# PLEC (Plectin) in Sus scrofa

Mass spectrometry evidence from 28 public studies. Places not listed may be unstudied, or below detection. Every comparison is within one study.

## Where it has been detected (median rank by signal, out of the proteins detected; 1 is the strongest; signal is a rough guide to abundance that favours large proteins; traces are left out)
endometrium | #4 of 5100 (1 study)
bladder urothelium | #2 of 490 (1 study)
anterior pituitary cells | #9 of 6400 (1 study)
caudate nucleus | #44 of 5100 (1 study)
granulosa cells | #36 of 3100 (1 study)
lung lower lobe | #43 of 3200 (1 study)
pancreatic ductal organoids | #70 of 8300 (1 study)
glomerulus | #31 of 1400 (1 study)
lung upper lobe | #51 of 2900 (1 study)
airway leukocytes | #65 of 2400 (1 study)
cerebral cortex | #95 of 4600 (1 study)
longissimus dorsi muscle | #110 of 5100 (1 study)
lung | #170 of 4200 (2 studies, 49 to 290)
skeletal muscle | #73 of 780 (1 study)
skeletal muscle | #110 of 1900 (2 studies, 63 to 160)
lung | #180 of 4600 (1 study)
cecum | #160 of 3500 (1 study)
breast | #130 of 2200 (1 study)
fermented sausage (Sus scrofa with Lactococcus lactis) | #150 of 1900 (1 study)
proximal colon | #220 of 3500 (1 study)
heart left ventricle | #220 of 2400 (2 studies, 100 to 340)
stomach fundus | #240 of 2400 (1 study)
stomach pylorus | #280 of 3000 (1 study)
kidney | #300 of 3300 (1 study)
heart | #270 of 2400 (1 study)
duodenum | #360 of 3500 (1 study)
distal colon | #360 of 3200 (1 study)
pituitary gland | #590 of 6400 (1 study)
ileum | #500 of 3300 (1 study)
jejunum | #590 of 3500 (1 study)
pancreas | #820 of 6500 (2 studies, 730 to 910)
jejunum | #420 of 1300 (1 study)
jejunum (Sus scrofa domesticus with Porcine epidemic diarrhea virus) | #440 of 1300 (1 study)
liver | #800 of 3700 (2 studies, 500 to 1100)

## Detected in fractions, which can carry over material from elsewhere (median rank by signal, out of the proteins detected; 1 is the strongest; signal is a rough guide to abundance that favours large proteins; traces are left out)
heart, extracellular matrix | #44 of 530 (1 study)
breast, decellularized extracellular matrix | #93 of 1300 (1 study)

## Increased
6 months vs 0 months old, large-body Lijiang pigs — longissimus dorsi muscle of large-body Lijiang pigs — 1.6-fold (n=3)
6 months vs 0 months old, small-body Lijiang pigs — longissimus dorsi muscle of small-body Lijiang pigs — 1.8-fold (n=3)